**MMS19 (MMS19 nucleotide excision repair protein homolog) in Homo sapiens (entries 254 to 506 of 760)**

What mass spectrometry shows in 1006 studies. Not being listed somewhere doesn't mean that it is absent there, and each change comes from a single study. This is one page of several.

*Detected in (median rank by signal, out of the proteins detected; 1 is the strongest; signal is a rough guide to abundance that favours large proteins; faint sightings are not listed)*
- liver endothelial cells  no. 2300 of 8400 (1 study)
- HT-29 cells  no. 2200 of 7500 (5 studies, 1400 to 2700)
- A431/CCKBR cells  no. 1500 of 3500 (1 study)
- HEK293A cells  no. 1700 of 4400 (1 study)
- MDA-MB-468 cells  no. 1900 of 5600 (5 studies, 880 to 2400)
- ES-2 cells  no. 1800 of 4800 (1 study)
- VM-Cub-1 cells  no. 1300 of 2400 (1 study)
- cancer-associated fibroblasts  no. 2100 of 6700 (2 studies, 2100 to 2200)
- colon organoids  no. 1500 of 3300 (3 studies, 1200 to 2800)
- MCF7 and T47D cells  no. 2200 of 7400 (1 study)
- RD cells  no. 2300 of 7700 (2 studies)
- Huh7 cells  no. 2200 of 7400 (8 studies, middle half 1800 to 2700)
- coronary artery endothelial cells  no. 1600 of 3900 (2 studies, 1200 to 2000)
- LUHMES cells  no. 1800 of 4700 (2 studies, 1700 to 1900)
- HEL cells  no. 1900 of 5500 (1 study)
- bone marrow mesenchymal progenitor cells  no. 1500 of 3500 (1 study)
- T-REx-293 cells  no. 2200 of 7100 (2 studies, 1500 to 2900)
- 92-1 cells  no. 1400 of 2900 (1 study)
- CCRF-CEM cells  no. 1600 of 3600 (1 study)
- MOLT-4 cells  no. 2000 of 5600 (2 studies, 1900 to 2000)
- OCI-AML3 cells  no. 1700 of 4300 (3 studies, 1300 to 2400)
- stem cell-derived cardiomyocyte aggregates  no. 1600 of 4000 (1 study)
- pluripotent stem cells  no. 2000 of 5600 (1 study)
- K562 cells  no. 2100 of 6100 (21 studies, middle half 1600 to 2400)
- LN-18 cells  no. 1200 of 2300 (1 study)
- pelvis bone marrow  no. 1900 of 5500 (1 study)
- Jurkat cells  no. 2100 of 6500 (15 studies, middle half 1500 to 2500)
- SNU-C5 cells (Homo sapiens with Escherichia coli)  no. 2500 of 9100 (1 study)
- mammary epithelial and breast cancer cell lines  no. 1700 of 4300 (1 study)
- iPSC-derived cardiomyocyte differentiation culture  no. 1700 of 4400 (1 study)
- Caki-2 cells  no. 1500 of 3300 (1 study)
- NCI-H23 cells  no. 2000 of 5400 (2 studies, 1200 to 2700)
- pluripotent stem cell-derived neurons  no. 1700 of 4100 (1 study)
- differentiated neural progenitor cells  no. 2000 of 5900 (1 study)
- OCI-Ly1 cells  no. 2400 of 7900 (1 study)
- LM3 cells  no. 1900 of 5300 (1 study)
- NUGC cells  no. 1300 of 2200 (1 study)
- bone marrow plasma cells  no. 2100 of 5900 (1 study)
- A549 cells (Homo sapiens with Severe acute respiratory syndrome coronavirus 2)  no. 1700 of 4100 (4 studies, 1500 to 3200)
- induced regulatory T cells  no. 1600 of 3500 (1 study)
- HAP1 cells  no. 2300 of 7000 (12 studies, middle half 1400 to 2500)
- 143B cells  no. 1800 of 4500 (1 study)
- LNCaP AI cells  no. 2200 of 6700 (1 study)
- naive pluripotent stem cells  no. 1800 of 4300 (1 study)
- LS174T cells  no. 1900 of 4700 (2 studies, 1800 to 1900)
- SW1463 cells  no. 2500 of 8600 (1 study)
- CaOV3 cells  no. 1900 of 5000 (1 study)
- NIH:OVCAR-3 cells  no. 1900 of 4900 (1 study)
- iPSC-derived microglia  no. 2200 of 6700 (2 studies, 2100 to 2300)
- Huh1 cells  no. 2100 of 5900 (2 studies, 870 to 3300)
- cerebral organoids  no. 2100 of 6100 (6 studies, 1400 to 3400)
- SK-N-BE(2) cells (Homo sapiens with Human alphaherpesvirus 3)  no. 2000 of 5600 (1 study)
- HMC3 cells  no. 2500 of 8100 (2 studies, 560 to 4400)
- entorhinal cortex  no. 1900 of 4800 (1 study)
- BT-474 cells  no. 2100 of 6100 (3 studies, 1000 to 2700)
- RERF-LC-KJ cells  no. 1600 of 3300 (1 study)
- HMy2.C1R cells  no. 2400 of 7700 (1 study)
- H226 cells  no. 1500 of 3100 (1 study)
- mature monocyte-derived dendritic cells (Homo sapiens with human herpesvirus 1)  no. 1700 of 3800 (1 study)
- circulating osteoprogenitor cells  no. 1500 of 2900 (1 study)
- monocytes  no. 1500 of 2800 (1 study)
- WPMY-1 cells  no. 1500 of 3100 (1 study)
- PeTa cells  no. 1700 of 3700 (1 study)
- LOUCY cells  no. 1700 of 3600 (1 study)
- RPTEC/TERT1 cells  no. 1600 of 3300 (2 studies, 1100 to 2100)
- THP-1 cells  no. 2100 of 5900 (12 studies, middle half 1500 to 2800)
- monocytes (Homo sapiens with Zika virus)  no. 1500 of 2800 (1 study)
- NCI-H1975 cells  no. 2100 of 5500 (2 studies, 1700 to 2400)
- A431 cells  no. 2500 of 7900 (3 studies, 1800 to 2900)
- bronchial epithelial cells  no. 2100 of 5500 (1 study)
- H292 cells  no. 1100 of 1700 (1 study)
- aortic endothelial cells  no. 2200 of 6100 (2 studies, 1800 to 2600)
- prostate cancer organoids  no. 2400 of 7100 (1 study)
- germinal vesicle oocytes  no. 2200 of 6000 (1 study)
- kidney organoids  no. 1800 of 4200 (1 study)
- NCI-H660 cells  no. 2700 of 9500 (1 study)
- colorectal cancer organoids  no. 2200 of 6300 (2 studies, 1700 to 2700)
- pleura  no. 2100 of 5500 (1 study)
- HUVEC  no. 2200 of 6300 (6 studies, 1200 to 2600)
- Flp-In T-REx 293 cells  no. 2600 of 8300 (1 study)
- skin fibroblasts  no. 1700 of 3800 (4 studies, 1400 to 2500)
- bronchial epithelial cells (Homo sapiens with Severe acute respiratory syndrome-related coronavirus)  no. 2100 of 5400 (1 study)
- LNCaP cells  no. 2200 of 6300 (5 studies, 1400 to 3500)
- HepaRG cells  no. 1400 of 2400 (1 study)
- tumor pericytes  no. 2100 of 5600 (1 study)
- mature monocyte-derived dendritic cells (Homo sapiens with human herpesvirus 2)  no. 1800 of 3800 (1 study)
- HaCaT cells  no. 2600 of 8400 (3 studies, 1900 to 3900)
- Expi293F cells  no. 1700 of 3400 (1 study)
- H1792 cells  no. 1500 of 2900 (1 study)
- granulosa cells  no. 1900 of 4600 (3 studies, 1500 to 3600)
- pericytes  no. 2300 of 6500 (1 study)
- SK-HEP-1 cells  no. 1700 of 3600 (1 study)
- DKFZ-BT40 cells  no. 2200 of 5600 (1 study)
- LX-2 cells  no. 2500 of 7300 (2 studies, 1800 to 3100)
- SEM cells  no. 2600 of 8100 (1 study)
- MOLM-13 cells  no. 2000 of 4800 (4 studies, 1500 to 2700)
- heart left ventricle  no. 2400 of 6800 (2 studies, 1800 to 3000)
- pelvis  no. 2100 of 5400 (1 study)
- MEG-01 cells  no. 2500 of 7300 (2 studies, 1900 to 3100)
- gastric cancer cell lines  no. 2500 of 7500 (1 study)
- breast tumor  no. 2100 of 5400 (2 studies, 1800 to 2500)
- HSB-2 cells  no. 1700 of 3300 (1 study)
- ALL-SIL cells  no. 1700 of 3300 (1 study)
- hepatocyte spheroids  no. 1800 of 3700 (1 study)
- MNT-1 cells  no. 2200 of 5800 (2 studies, 1200 to 3300)
- premotor cortex  no. 1800 of 3700 (1 study)
- A549-ACE2 cells (Homo sapiens with Severe acute respiratory syndrome coronavirus 2)  no. 2200 of 5700 (3 studies, 1600 to 2200)
- pancreatic duct-like organoids  no. 2100 of 5200 (2 studies, 1900 to 2400)
- 2-cell embryo  no. 2300 of 6100 (1 study)
- SeAx cells  no. 1700 of 3500 (1 study)
- skeletal muscle myotubes  no. 1700 of 3400 (2 studies, 1100 to 2400)
- SNU-C5 cells  no. 2600 of 8000 (1 study)
- peripheral blood leukemia cells  no. 2200 of 5600 (3 studies, 2100 to 2300)
- NCI-H292 cells  no. 1300 of 2000 (1 study)
- differentiated neurons  no. 1700 of 3200 (1 study)
- sputum  no. 1500 of 2600 (1 study)
- A549-ACE2 cells (Homo sapiens with Severe acute respiratory syndrome-related coronavirus)  no. 2300 of 5700 (1 study)
- CD34+ hematopoietic stem/progenitor cells  no. 2500 of 7000 (1 study)
- iPSC-derived neuronal cells  no. 2600 of 7600 (1 study)
- ARPE-19 cells  no. 2400 of 6600 (2 studies, 2400 to 2500)
- cholangiocytes  no. 2600 of 7500 (1 study)
- MKL-1 cells (Homo sapiens with Merkel cell polyomavirus)  no. 1900 of 3900 (1 study)
- THP-1 cells (Homo sapiens with Semliki Forest virus)  no. 2100 of 4900 (1 study)
- medulloblastoma  no. 2600 of 7700 (2 studies, 2200 to 3100)
- A549-ACE2 cells  no. 2300 of 5700 (3 studies, 1600 to 2400)
- podocytes  no. 1500 of 2400 (1 study)
- MFM223 and MDA-MB-231 cells  no. 2500 of 6900 (1 study)
- myoblasts (Homo sapiens with Zika virus)  no. 1700 of 3300 (1 study)
- SH-SY5Y cells  no. 2600 of 7500 (13 studies, middle half 2000 to 3100)
- Calu-3 cells (Homo sapiens with Severe acute respiratory syndrome coronavirus 2)  no. 2600 of 7400 (4 studies, 2000 to 4100)
- KYSE-270 cells  no. 2800 of 8300 (1 study)
- SNU-387 cells  no. 2400 of 6300 (2 studies, 1400 to 3400)
- T cells  no. 1900 of 4100 (4 studies, 1500 to 2100)
- RS4;11 cells  no. 2300 of 5800 (1 study)
- AsPC-1 cells  no. 2200 of 5300 (2 studies, 1500 to 2900)
- ReN-derived astrocytes  no. 1500 of 2300 (1 study)
- hippocampal graft (Homo sapiens with Mus musculus)  no. 2700 of 7600 (1 study)
- LN-229 cells  no. 1600 of 2900 (1 study)
- Ewing sarcoma cells  no. 2600 of 7300 (1 study)
- 22Rv1 cells  no. 2300 of 5600 (6 studies, 1500 to 3400)
- bronchial epithelial cells (Homo sapiens with Severe acute respiratory syndrome coronavirus 2)  no. 2300 of 5400 (1 study)
- OVSAHO cells  no. 2200 of 5000 (1 study)
- C-28/I2 cells  no. 1900 of 3800 (1 study)
- keratinocytes  no. 2000 of 4100 (6 studies, 1100 to 3400)
- chronic lymphocytic leukemia cells  no. 1800 of 3400 (2 studies, 1500 to 2200)
- CD34+ bone marrow cells  no. 2000 of 4100 (1 study)
- OKF6/TERT1 cells  no. 2000 of 4100 (1 study)
- ACH-3P cells  no. 1600 of 2600 (1 study)
- iPSC-derived neural cells  no. 2900 of 8300 (1 study)
- HPAC cells  no. 2500 of 6100 (1 study)
- QH cells  no. 1900 of 3500 (1 study)
- MV4-11 cells  no. 2500 of 6300 (6 studies, 1600 to 3400)
- UMRC-2 cells  no. 1500 of 2400 (1 study)
- VCaP cells  no. 2500 of 6300 (2 studies, 1900 to 3100)
- MUTZ-3 cells  no. 2000 of 4200 (1 study)
- glioma stem cells  no. 2700 of 7000 (3 studies, 1900 to 3100)
- sperm  no. 2200 of 5000 (4 studies, 1100 to 3000)
- HCT-15 cells  no. 2300 of 5400 (1 study)
- MM.1S cells  no. 2400 of 5900 (7 studies, 1700 to 4400)
- KARPAS-45 cells  no. 1900 of 3400 (1 study)
- Burkitt lymphoma tumor  no. 2200 of 4900 (1 study)
- peripheral blood AML blasts  no. 2400 of 5500 (1 study)
- teratoma  no. 1900 of 3400 (1 study)
- neural stem cells  no. 2900 of 8400 (2 studies, 2300 to 3600)
- HPB-ALL cells  no. 1800 of 3200 (1 study)
- kidney cortex  no. 2500 of 6200 (1 study)
- adrenal gland  no. 2700 of 6900 (2 studies, 2300 to 3100)
- Mast97 cells  no. 3000 of 8700 (1 study)
- esophagus  no. 2500 of 5900 (2 studies, 2400 to 2500)
- intestinal organoid monolayers (Homo sapiens with microbial community)  no. 2600 of 6300 (1 study)
- NCI-H838 cells  no. 1800 of 3100 (1 study)
- skull bone marrow  no. 2100 of 4300 (1 study)
- prefrontal cortex  no. 3000 of 8500 (1 study)
- OVCAR-3 cells  no. 2800 of 7300 (3 studies, 1400 to 3400)
- P12-ICHIKAWA cells  no. 1900 of 3300 (1 study)
- RCC4 cells  no. 2600 of 6300 (1 study)
- Huh7 cells (Homo sapiens with MERS coronavirus)  no. 2700 of 6900 (1 study)
- trigeminal ganglion  no. 1600 of 2300 (1 study)
- DKFZ-BT66 cells  no. 2500 of 5700 (1 study)
- foreskin fibroblasts  no. 2300 of 5100 (2 studies, 1200 to 3500)
- CD4+ CAR-T cells  no. 2300 of 5100 (1 study)
- SW480 and SW620 cells  no. 2000 of 3700 (1 study)
- skeletal muscle  no. 2200 of 4600 (2 studies, 1900 to 2600)
- pericytes (Homo sapiens with Human immunodeficiency virus 1 with Severe acute respiratory syndrome coronavirus 2)  no. 2700 of 6500 (1 study)
- substantia nigra  no. 1900 of 3400 (2 studies, 1000 to 2800)
- mature monocyte-derived dendritic cells  no. 2000 of 3800 (1 study)
- mesangial cells  no. 2700 of 6800 (1 study)
- ovarian carcinoma  no. 2200 of 4400 (1 study)
- myoblasts  no. 1900 of 3400 (1 study)
- Merkel cell carcinoma xenograft tumor (Homo sapiens with Mus musculus)  no. 3500 of 11000 (1 study)
- 451Lu cells  no. 2100 of 4000 (1 study)
- adipose-derived stem cells  no. 1900 of 3100 (1 study)
- SKOV3-IP1 cells  no. 2700 of 6300 (1 study)
- aortic smooth muscle cells  no. 2400 of 5300 (1 study)
- AML blasts  no. 2600 of 5800 (2 studies, 2400 to 2700)
- leukemic stem/progenitor cells  no. 3000 of 7800 (1 study)
- midbrain organoids  no. 2700 of 6300 (1 study)
- neural stem cell spheroids  no. 1700 of 2600 (1 study)
- SU.86.86 cells  no. 3000 of 7900 (1 study)
- BT-549 cells  no. 2800 of 7000 (3 studies, 2000 to 4700)
- Huh7 xenograft tumor (Homo sapiens with Mus musculus)  no. 2200 of 4400 (1 study)
- BE(2)-C cells  no. 2900 of 7400 (1 study)
- olfactory neuroepithelial cells  no. 1800 of 2900 (1 study)
- HFE145 cells  no. 1700 of 2400 (1 study)
- CD8+ CAR-T cells  no. 2700 of 6400 (1 study)
- U251 cells  no. 2800 of 6600 (2 studies, 1100 to 4400)
- BLM cells  no. 3000 of 7700 (1 study)
- brain  no. 2600 of 5700 (2 studies, 1900 to 3200)
- IMR-90 cells  no. 2900 of 7500 (1 study)
- CHME3 cells  no. 2100 of 3800 (1 study)
- platelets  no. 2000 of 3500 (3 studies, 1900 to 2600)
- SW480 cells  no. 2800 of 6900 (7 studies, 1800 to 4000)
- lung  no. 2900 of 7300 (4 studies, 1800 to 4200)
- dentate gyrus  no. 2400 of 4900 (1 study)
- mobilized peripheral blood CD34+ cells  no. 3100 of 8300 (1 study)
- vertebra  no. 2600 of 5700 (1 study)
- AC16 cells  no. 2800 of 6500 (2 studies, 2600 to 3000)
- glioblastoma stem cells  no. 2000 of 3400 (1 study)
- left ventricle myocardium  no. 1800 of 2700 (1 study)
- olfactory bulb  no. 1900 of 3000 (2 studies, 1700 to 2100)
- THP-1 macrophages (Homo sapiens with Vaccinia virus)  no. 2900 of 7200 (1 study)
- NBL-S cells  no. 2200 of 3900 (1 study)
- medulloblastoma tumor  no. 3200 of 8300 (1 study)
- myospheres  no. 1700 of 2500 (1 study)
- QBI-293 cells  no. 2900 of 7000 (1 study)
- cortical organoids  no. 2400 of 4900 (4 studies, 1000 to 3400)
- MAST109 cells  no. 3200 of 8700 (1 study)
- SUIT-2 cells  no. 1700 of 2500 (1 study)
- diffuse intrinsic pontine glioma cells  no. 2200 of 3800 (1 study)
- pericytes (Homo sapiens with Severe acute respiratory syndrome coronavirus 2)  no. 2800 of 6500 (1 study)
- DAOY cells  no. 2700 of 5900 (2 studies, 2100 to 3300)
- iPSC-derived podocytes  no. 2000 of 3400 (1 study)
- AML cells  no. 2700 of 5800 (4 studies, 680 to 3800)
- CD3+ T cells  no. 2000 of 3100 (1 study)
- MDA-MB-415 cells  no. 2200 of 4000 (1 study)
- SK-MEL-239 cells  no. 2400 of 4700 (1 study)
- lung tumor  no. 2400 of 4700 (5 studies, 1300 to 3500)
- SiHa cells (Homo sapiens with Human papillomavirus type 16)  no. 2200 of 3900 (1 study)
- HFFF-TERT fibroblasts  no. 2900 of 6900 (2 studies, 2900 to 3000)
- lung adenocarcinoma cells  no. 3000 of 7100 (2 studies, 2800 to 3200)
- RC-K8 cells  no. 3100 of 7800 (1 study)
- KURAMOCHI cells  no. 2500 of 5100 (1 study)
- bone marrow stromal stem cells  no. 2200 of 3700 (1 study)
- BT40 cells  no. 2400 of 4600 (1 study)
- THP-1 macrophages  no. 2600 of 5200 (6 studies, 1400 to 3900)
- brainstem  no. 2300 of 4000 (1 study)
- HFFF-TERT fibroblasts (Homo sapiens with Vaccinia virus)  no. 3000 of 6900 (2 studies, 2900 to 3100)
- hematopoietic stem cells  no. 2100 of 3500 (1 study)
- paraganglioma  no. 2100 of 3500 (1 study)
- monocyte-derived mature dendritic cells (Homo sapiens with Human alphaherpesvirus 2)  no. 2200 of 3900 (1 study)
- meibomian gland carcinoma cells  no. 2200 of 3800 (1 study)
- SK-N-BE(2)-C cells  no. 2500 of 4700 (1 study)
- hCMEC/D3 cells  no. 2700 of 5500 (2 studies, 2200 to 3200)